# Protein content of whole striatum from wild-type adult mice [1-244 of 7808]

Striatal tissue was dissected from wild-type mice aged about three months and lysed whole for proteome profiling. The striatum is a basal ganglia region made up mostly of medium spiny neurons, and it receives dense dopaminergic and glutamatergic input. These animals were controls in a study of mice lacking RAB12, a small GTPase phosphorylated by the Parkinson's disease–linked kinase LRRK2.

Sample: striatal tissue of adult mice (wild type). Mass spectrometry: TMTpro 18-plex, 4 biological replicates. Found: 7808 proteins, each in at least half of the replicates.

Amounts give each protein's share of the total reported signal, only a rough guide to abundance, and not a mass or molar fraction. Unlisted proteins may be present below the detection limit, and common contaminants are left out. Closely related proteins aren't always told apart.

Tubb2a (Tubulin beta-2A chain) [Q7TMM9]: 0.85%; Tubb2b (Tubulin beta-2B chain) [Q9CWF2]: 0.85%; Tuba1b (Tubulin alpha-1B chain) [P05213]: 0.83%; Tuba1a (Tubulin alpha-1A chain) [P68369]: 0.83%; Tuba1c (Tubulin alpha-1C chain) [P68373]: 0.83%; Tubb4a (Tubulin beta-4A chain) [Q9D6F9]: 0.78%; Tubb3 (Tubulin beta-3 chain) [Q9ERD7]: 0.77%; Tubb6 (Tubulin beta-6 chain) [Q922F4]: 0.77%; Tubb4b (Tubulin beta-4B chain) [P68372]: 0.77%; Tubb5 (Tubulin beta-5 chain) [P99024]: 0.76%; Tuba4a (Tubulin alpha-4A chain) [P68368]: 0.7%; Tuba3a (Tubulin alpha-3 chain) [P05214]: 0.69%.
Plp1 (Myelin proteolipid protein) [P60202]: 0.63%; Pkm (Pyruvate kinase PKM) [P52480]: 0.61%; Tuba8 (Tubulin alpha-8 chain) [Q9JJZ2]: 0.61%; Cnp (2',3'-cyclic-nucleotide 3'-phosphodiesterase) [P16330]: 0.58%; Atp1a3 (Sodium/potassium-transporting ATPase subunit alpha) [A0A0G2JGX4]: 0.57%; Gapdh (Glyceraldehyde-3-phosphate dehydrogenase) [P16858]: 0.57%; Tubal3 (Tubulin alpha chain-like 3) [Q3UX10]: 0.57%; Ywhaz (14-3-3 protein zeta/delta) [P63101]: 0.54%; Ppia (Peptidyl-prolyl cis-trans isomerase A) [P17742]: 0.49%; Ywhah (14-3-3 protein eta) [P68510]: 0.48%; Ywhaq (14-3-3 protein theta) [P68254]: 0.48%; Sptan1 (Spectrin alpha chain, non-erythrocytic 1) [A3KGU9]: 0.47%.
Cltc (Clathrin heavy chain 1) [Q68FD5]: 0.47%; Atp1a1 (Sodium/potassium-transporting ATPase subunit alpha-1) [Q8VDN2]: 0.47%; Mbp (Myelin basic protein) [P04370]: 0.46%; Ywhab (14-3-3 protein beta/alpha) [Q9CQV8]: 0.46%; Ywhag (14-3-3 protein gamma) [P61982]: 0.46%; Atp1a2 (Sodium/potassium-transporting ATPase subunit alpha-2) [Q6PIE5]: 0.46%; Ckb (Creatine kinase B-type) [Q04447]: 0.46%; Ywhae (14-3-3 protein epsilon) [P62259]: 0.45%; Actb (Actin, cytoplasmic 1) [P60710]: 0.44%; Actbl2 (Beta-actin-like protein 2) [Q8BFZ3]: 0.44%; Mdh1 (Malate dehydrogenase, cytoplasmic) [P14152]: 0.43%; Q8BWN0 (14_3_3 domain-containing protein): 0.42%.
Ldhb (L-lactate dehydrogenase B chain) [P16125]: 0.41%; Ina (Alpha-internexin) [P46660]: 0.38%; Pgk1 (Phosphoglycerate kinase 1) [P09411]: 0.38%; Hspa8 (Heat shock cognate 71 kDa protein) [P63017]: 0.36%; 3000002C10Rik (Gp_dh_C domain-containing protein) [Q8CEV2]: 0.36%; Mdh2 (Malate dehydrogenase, mitochondrial) [P08249]: 0.34%; Atp5f1b (ATP synthase F(1) complex catalytic subunit beta, mitochondrial) [P56480]: 0.34%; Stxbp1 (Syntaxin-binding protein 1) [O08599]: 0.33%; Syt1 (Synaptotagmin-1) [P46096]: 0.32%; Atp1b1 (Sodium/potassium-transporting ATPase subunit beta-1) [P14094]: 0.32%; Vdac1 (Non-selective voltage-gated ion channel VDAC1) [Q60932]: 0.31%; Slc25a3 (Solute carrier family 25 member 3) [Q8VEM8]: 0.31%.
Stx1b (Syntaxin-1B) [P61264]: 0.31%; Aldoa (Fructose-bisphosphate aldolase) [A6ZI44]: 0.31%; Tpi1 (Triosephosphate isomerase) [P17751]: 0.31%; Ldha (L-lactate dehydrogenase A chain) [P06151]: 0.3%; Slc25a5 (ADP/ATP translocase 2) [P51881]: 0.3%; Pdhb (Pyruvate dehydrogenase E1 component subunit beta, mitochondrial) [Q9D051]: 0.3%; Dpysl2 (Dihydropyrimidinase-related protein 2) [O08553]: 0.3%; Syn1 (Synapsin-1) [O88935]: 0.28%; Eno1 (Alpha-enolase) [P17182]: 0.28%; Slc25a4 (ADP/ATP translocase 1) [P48962]: 0.28%; Atp5f1a (ATP synthase F(1) complex subunit alpha, mitochondrial) [Q03265]: 0.28%; Syt2 (Synaptotagmin-2) [P46097]: 0.27%.
Cs (Citrate synthase, mitochondrial) [Q9CZU6]: 0.26%; Cracdl (Capping protein-inhibiting regulator of actin-like) [E9Q3M9]: 0.26%; Prdx2 (Peroxiredoxin-2) [Q61171]: 0.25%; Dnm3 (Dynamin-3) [Q8BZ98]: 0.25%; Camk2a (Calcium/calmodulin-dependent protein kinase) [F8WIS9]: 0.25%; Nefm (Neurofilament medium polypeptide) [P08553]: 0.24%; Got2 (Aspartate aminotransferase, mitochondrial) [P05202]: 0.24%; Dnm1 (Dynamin-1) [P39053]: 0.24%; Ylpm1 (YLP motif-containing protein 1) [D3YWX2]: 0.24%; Actr1a (Alpha-centractin) [P61164]: 0.24%; Nsf (Vesicle-fusing ATPase) [P46460]: 0.24%; uc009slr.2: 0.23%.
Syp (Synaptophysin) [Q62277]: 0.23%; Rps27a (Ubiquitin-ribosomal protein eS31 fusion protein) [P62983]: 0.23%; Prdx1 (Peroxiredoxin-1) [P35700]: 0.23%; Kxd1 (60S ribosomal protein L40) [E9QNP0]: 0.22%; Cfl1 (Cofilin-1) [P18760]: 0.22%; Prdx6 (MKIAA0106 protein) [Q6A0D0]: 0.22%; Vdac2 (Non-selective voltage-gated ion channel VDAC2) [Q60930]: 0.22%; Hsp90ab1 (Heat shock protein HSP 90-beta) [P11499]: 0.22%; Gnb2 (Guanine nucleotide-binding protein G(I)/G(S)/G(T) subunit beta-2) [P62880]: 0.22%; Gnb4 (Guanine nucleotide-binding protein subunit beta-4) [P29387]: 0.22%; Gnb1 (Guanine nucleotide-binding protein G(I)/G(S)/G(T) subunit beta-1) [P62874]: 0.22%; Camk2b (Calcium/calmodulin-dependent protein kinase type II subunit beta) [P28652]: 0.21%.
Camk2g (Calcium/calmodulin-dependent protein kinase) [A0A2I3BQP6]: 0.21%; Aldoc (Fructose-bisphosphate aldolase C) [P05063]: 0.21%; Ap2b1 (AP-2 complex subunit beta) [Q9DBG3]: 0.21%; Slc25a31 (ADP/ATP translocase 4) [Q3V132]: 0.2%; Prdx5 (Peroxiredoxin-5, mitochondrial) [P99029]: 0.2%; Syn2 (Synapsin-2) [Q64332]: 0.2%; Nefl (Neurofilament light polypeptide) [P08551]: 0.2%; Hspa1l (Heat shock 70 kDa protein 1-like) [P16627]: 0.2%; Gnas (Guanine nucleotide-binding protein G(s) subunit alpha isoforms XLas) [Q6R0H7]: 0.2%; Glul (Glutamine synthetase) [P15105]: 0.19%; Calm1 (Calmodulin-1) [P0DP26]: 0.19%; Uchl1 (Ubiquitin carboxyl-terminal hydrolase isozyme L1) [Q9R0P9]: 0.19%.
Gnal (Guanine nucleotide-binding protein G(olf) subunit alpha) [Q8CGK7]: 0.19%; Aco2 (Aconitate hydratase, mitochondrial) [Q99KI0]: 0.19%; Camk2d (Calcium/calmodulin-dependent protein kinase type II subunit delta) [Q6PHZ2]: 0.18%; Hspa1a (Heat shock 70 kDa protein 1A) [Q61696]: 0.18%; Tppp (Tubulin polymerization-promoting protein) [Q7TQD2]: 0.17%; Atp6v1e1 (V-type proton ATPase subunit E 1) [P50518]: 0.17%; Gpi (Glucose-6-phosphate isomerase) [P06745]: 0.17%; Eno2 (Gamma-enolase) [P17183]: 0.17%; Slc1a2 (Excitatory amino acid transporter 2) [P43006]: 0.17%; Gnao1 (Guanine nucleotide-binding protein G(o) subunit alpha) [P18872]: 0.17%; Vdac3 (Voltage-dependent anion-selective channel protein 3) [Q5EBQ0]: 0.17%; Sucla2 (Succinate--CoA ligase [ADP-forming] subunit beta, mitochondrial) [Q9Z2I9]: 0.16%.
Prkar2a (Protein kinase, cAMP dependent regulatory, type II alpha) [Q8K1M3]: 0.16%; Ckmt1 (Creatine kinase U-type, mitochondrial) [P30275]: 0.16%; Septin4 (Septin-4) [P28661]: 0.16%; Pebp1 (Phosphatidylethanolamine-binding protein 1) [P70296]: 0.16%; Mog (Myelin-oligodendrocyte glycoprotein) [Q61885]: 0.16%; Acot7 (Cytosolic acyl coenzyme A thioester hydrolase) [Q91V12]: 0.16%; Prkar2b (cAMP-dependent protein kinase type II-beta regulatory subunit) [P31324]: 0.16%; Acat1 (Acetyl-CoA acetyltransferase, mitochondrial) [Q8QZT1]: 0.16%; Septin14 (Septin-14) [Q9DA97]: 0.16%; Hsp90aa1 (Heat shock protein HSP 90-alpha) [P07901]: 0.15%; Gdi1 (Rab GDP dissociation inhibitor alpha) [P50396]: 0.15%; Uba1 (Ubiquitin-like modifier-activating enzyme 1) [Q02053]: 0.15%.
Stxbp2 (Syntaxin-binding protein 2) [Q64324]: 0.15%; Hspd1 (60 kDa heat shock protein, mitochondrial) [P63038]: 0.15%; Eno3 (Beta-enolase) [P21550]: 0.15%; Septin3 (Neuronal-specific septin-3) [Q9Z1S5]: 0.14%; Ap2a1 (AP-2 complex subunit alpha-1) [P17426]: 0.14%; Rab1b (Ras-related protein Rab-1B) [Q9D1G1]: 0.14%; Rab1a (Ras-related protein Rab-1A) [P62821]: 0.14%; Hspe1 (10 kDa heat shock protein, mitochondrial) [Q64433]: 0.14%; Sptbn1 (Spectrin beta chain, non-erythrocytic 1) [Q62261]: 0.14%; Gdi2 (Rab GDP dissociation inhibitor beta) [Q61598]: 0.14%; Dld (Dihydrolipoyl dehydrogenase, mitochondrial) [O08749]: 0.14%; Atp5po (ATP synthase peripheral stalk subunit OSCP, mitochondrial) [Q9DB20]: 0.14%.
Vav2 (Guanine nucleotide exchange factor VAV2) [Q60992]: 0.14%; Hspa5 (Endoplasmic reticulum chaperone BiP) [P20029]: 0.14%; Elmo1 (Engulfment and cell motility protein 1) [Q8BPU7]: 0.14%; Alb (Albumin) [P07724]: 0.13%; Gm12728 (Peptidyl-prolyl cis-trans isomerase) [V9GXC1]: 0.13%; Mapt (Microtubule-associated protein) [A2A5Y6]: 0.13%; Nefh (Neurofilament heavy polypeptide) [P19246]: 0.13%; Ppp3ca (Protein phosphatase 3 catalytic subunit alpha) [P63328]: 0.13%; Rab15 (Ras-related protein Rab-15) [Q8K386]: 0.13%; Rab3c (Ras-related protein Rab-3C) [P62823]: 0.13%; Sirt2 (NAD-dependent protein deacetylase sirtuin-2) [Q8VDQ8]: 0.13%; Pfkp (ATP-dependent 6-phosphofructokinase, platelet type) [Q9WUA3]: 0.13%.
Pklr (Pyruvate kinase PKLR) [P53657]: 0.13%; Uqcrc1 (Cytochrome b-c1 complex subunit 1, mitochondrial) [Q9CZ13]: 0.13%; Ncdn (Neurochondrin) [Q9Z0E0]: 0.13%; Synpr (Synaptoporin) [Q8BGN8]: 0.13%; Gnb3 (Guanine nucleotide-binding protein G(I)/G(S)/G(T) subunit beta-3) [Q61011]: 0.13%; Gatd3 (Glutamine amidotransferase-like class 1 domain-containing protein 3, mitochondrial) [Q9D172]: 0.12%; Cand1 (Cullin-associated NEDD8-dissociated protein 1) [Q6ZQ38]: 0.12%; Map1a (Microtubule-associated protein 1A) [Q9QYR6]: 0.12%; Tkt (Transketolase) [P40142]: 0.12%; Dpysl3 (Dihydropyrimidinase-related protein 3) [E9PWE8]: 0.12%; Pfkm (ATP-dependent 6-phosphofructokinase, muscle type) [P47857]: 0.12%; Cycs (Cytochrome c, somatic) [P62897]: 0.12%.
Eef1a1 (Elongation factor 1-alpha 1) [P10126]: 0.12%; Ndufs1 (NADH-ubiquinone oxidoreductase 75 kDa subunit, mitochondrial) [Q91VD9]: 0.12%; Septin6 (Septin-6) [Q9R1T4]: 0.12%; Dnm2 (Dynamin-2) [P39054]: 0.12%; Rab3d (Ras-related protein Rab-3D) [P35276]: 0.12%; Eef1a2 (Elongation factor 1-alpha 2) [P62631]: 0.12%; Ppp2r1a (Serine/threonine-protein phosphatase 2A 65 kDa regulatory subunit A alpha isoform) [Q76MZ3]: 0.11%; Ap2a2 (AP-2 complex subunit alpha-2) [P17427]: 0.11%; Hk1 (Hexokinase-1) [P17710]: 0.11%; Snca (Alpha-synuclein) [O55042]: 0.11%; Stx1a (Syntaxin-1A) [O35526]: 0.11%; Cadps (Calcium-dependent secretion activator 1) [Q80TJ1]: 0.11%.
Got1 (Aspartate aminotransferase, cytoplasmic) [P05201]: 0.11%; Ncam1 (Neural cell adhesion molecule 1) [P13595]: 0.11%; Top2b (DNA topoisomerase 2-beta) [Q64511]: 0.11%; Glo1 (Lactoylglutathione lyase) [Q9CPU0]: 0.11%; Mtco2 (Cytochrome c oxidase subunit 2) [P00405]: 0.11%; RP23-163L4 (Amino acid transporter) [A2APM7]: 0.11%; Idh3b (Isocitrate dehydrogenase) [Q91VA7]: 0.11%; Ank2 (Ankyrin-2) [Q8C8R3]: 0.11%; Crmp1 (Crmp1 protein) [Q6P1J1]: 0.11%; Sncb (Beta-synuclein) [Q91ZZ3]: 0.11%; Atp5pb (ATP synthase peripheral stalk subunit b, mitochondrial) [Q9CQQ7]: 0.11%; Hba (Hemoglobin subunit alpha) [P01942]: 0.11%.
Gpm6b (Neuronal membrane glycoprotein M6-b) [P35803]: 0.1%; Map6 (Microtubule-associated protein 6) [Q7TSJ2]: 0.1%; Dlat (Dihydrolipoyllysine-residue acetyltransferase component of pyruvate dehydrogenase complex, mitochondrial) [Q8BMF4]: 0.1%; Tnr (Tenascin-R) [Q8BYI9]: 0.1%; Sh3gl2 (Endophilin-A1) [Q62420]: 0.1%; Ube2n (Ubiquitin-conjugating enzyme E2 N) [P61089]: 0.1%; Dync1h1 (Cytoplasmic dynein 1 heavy chain 1) [Q9JHU4]: 0.1%; Rab3a (Ras-related protein Rab-3A) [P63011]: 0.1%; Abat (4-aminobutyrate aminotransferase, mitochondrial) [P61922]: 0.1%; Sptbn2 (Spectrin beta chain) [Q68FG2]: 0.1%; Vcp (Transitional endoplasmic reticulum ATPase) [Q01853]: 0.1%; Rtn1 (Reticulon-1) [Q8K0T0]: 0.1%.
Atp2b1 (Plasma membrane calcium-transporting ATPase 1) [G5E829]: 0.1%; Atp2b4 (Plasma membrane calcium-transporting ATPase 4) [Q6Q477]: 0.1%; Ppp3cc (Serine/threonine-protein phosphatase 2B catalytic subunit gamma isoform) [P48455]: 0.1%; Gap43 (Neuromodulin) [P06837]: 0.1%; Atp5pd (ATP synthase peripheral stalk subunit d, mitochondrial) [Q9DCX2]: 0.099%; Pfkl (ATP-dependent 6-phosphofructokinase, liver type) [P12382]: 0.099%; Pdha1 (Pyruvate dehydrogenase E1 component subunit alpha, somatic form, mitochondrial) [P35486]: 0.099%; Uqcrc2 (Cytochrome b-c1 complex subunit 2, mitochondrial) [Q9DB77]: 0.098%; Arf4 (ADP-ribosylation factor 4) [P61750]: 0.098%; Glud1 (Glutamate dehydrogenase 1, mitochondrial) [P26443]: 0.098%; Ppp3cb (Serine/threonine-protein phosphatase) [A0A6B9EQU3]: 0.098%; Arf3 (ADP-ribosylation factor 3) [P61205]: 0.097%.
Arf2 (ADP-ribosylation factor 2) [Q8BSL7]: 0.097%; Q3U452 (ATP synthase subunit alpha): 0.097%; Arf5 (ADP-ribosylation factor 5) [P84084]: 0.097%; Krt19 (Keratin, type I cytoskeletal 19) [P19001]: 0.096%; Pgam1 (Phosphoglycerate mutase 1) [Q9DBJ1]: 0.095%; Cfl2 (Cofilin-2) [P45591]: 0.094%; Calb2 (Calretinin) [Q08331]: 0.094%; Epb41l3 (Band 4.1-like protein 3) [A0A5F8MPR1]: 0.094%; Krt18 (Keratin, type I cytoskeletal 18) [P05784]: 0.094%; uc008zsq.3: 0.092%; Stx2 (Syntaxin-2) [Q00262]: 0.092%; Atp6v1a (V-type proton ATPase catalytic subunit A) [P50516]: 0.092%.
Idh3a (Isocitrate dehydrogenase [NAD] subunit alpha, mitochondrial) [Q9D6R2]: 0.092%; Atp2b3 (Calcium-transporting ATPase) [A2ALL9]: 0.091%; Ppp2r1b (Serine/threonine-protein phosphatase 2A 65 kDa regulatory subunit A beta isoform) [Q7TNP2]: 0.091%; Ogdh (2-oxoglutarate dehydrogenase complex component E1) [Q60597]: 0.089%; Hspa9 (Stress-70 protein, mitochondrial) [P38647]: 0.088%; Hdhd2 (Haloacid dehalogenase-like hydrolase domain-containing protein 2) [Q3UGR5]: 0.088%; Ndufs3 (NADH dehydrogenase [ubiquinone] iron-sulfur protein 3, mitochondrial) [Q9DCT2]: 0.087%; Npepps (Puromycin-sensitive aminopeptidase) [Q11011]: 0.086%; Atp2b2 (Plasma membrane calcium-transporting ATPase 2) [Q9R0K7]: 0.086%; Phb1 (Prohibitin 1) [P67778]: 0.085%; Pfn1 (Profilin-1) [P62962]: 0.085%; Pde1b (Dual specificity calcium/calmodulin-dependent 3',5'-cyclic nucleotide phosphodiesterase 1B) [Q01065]: 0.085%.
Gm20390 (Nucleoside diphosphate kinase) [E9PZF0]: 0.085%; Vsnl1 (Visinin-like protein 1) [P62761]: 0.084%; Gda (Guanine deaminase) [Q9R111]: 0.084%; Ak1 (Adenylate kinase isoenzyme 1) [Q9R0Y5]: 0.083%; Gstm5 (Glutathione S-transferase Mu 5) [P48774]: 0.083%; Slc25a11 (Mitochondrial 2-oxoglutarate/malate carrier protein) [Q9CR62]: 0.081%; Map1b (Microtubule-associated protein 1B) [P14873]: 0.081%; Ogdhl (Ogdhl protein) [B2RXT3]: 0.081%; Cox6b1 (Cytochrome c oxidase subunit 6B1) [P56391]: 0.081%; Cend1 (Cell cycle exit and neuronal differentiation protein 1) [Q9JKC6]: 0.081%; Rac1 (Ras-related C3 botulinum toxin substrate 1) [P63001]: 0.081%; Atp5o (ATP synthase subunit O, mitochondrial) [A0A338P776]: 0.081%.
Snap91 (Clathrin coat assembly protein AP180) [Q61548]: 0.081%; Cpne5 (Copine-5) [Q8JZW4]: 0.08%; Gstp1 (Glutathione S-transferase P 1) [P19157]: 0.08%; Rac2 (Ras-related C3 botulinum toxin substrate 2) [Q05144]: 0.08%.

Tubulins, glycolytic enzymes (PKM, GAPDH, PGK1, LDHB), brain creatine kinase and 14-3-3 proteins dominate, together with the myelin proteins PLP1, MBP and CNP from the white-matter bundles that run through the striatum. The neurofilament-associated alpha-internexin is also prominent.